## Dph2, 2-(3-amino-3-carboxypropyl)histidine synthase subunit 2, Drosophila melanogaster

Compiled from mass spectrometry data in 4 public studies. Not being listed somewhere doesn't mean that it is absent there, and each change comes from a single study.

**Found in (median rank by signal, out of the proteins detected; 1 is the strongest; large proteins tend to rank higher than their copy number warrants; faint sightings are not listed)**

- S2R+ cells; #1300 of 4200 (1 study)
- prepupa; #3100 of 6900 (1 study)
- testis; #3100 of 5700 (1 study)

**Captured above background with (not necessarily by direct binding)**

- cytosolic V5-TurboID vs lacZ without TurboID [NeutrAvidin pull-downs of biotinylated proteins from fat body of Drosophila melanogaster larvae 6 h after wing imaginal disc ablation]: 16× (n=3)
- cytosolic V5-TurboID vs lacZ without TurboID [NeutrAvidin pull-downs of biotinylated proteins from fat body of Drosophila melanogaster larvae 0 h after wing imaginal disc ablation]: 3.1× (n=3)